Title: Drosophila melanogaster Glucuronosyltransferase (Ugt35a)

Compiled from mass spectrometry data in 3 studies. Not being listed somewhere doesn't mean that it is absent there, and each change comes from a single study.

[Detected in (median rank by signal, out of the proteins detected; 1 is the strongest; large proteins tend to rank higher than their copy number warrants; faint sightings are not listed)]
  midgut  #750 of 2400 (1 study)
  male accessory gland  #710 of 1500 (1 study)
  head  #3300 of 5300 (1 study)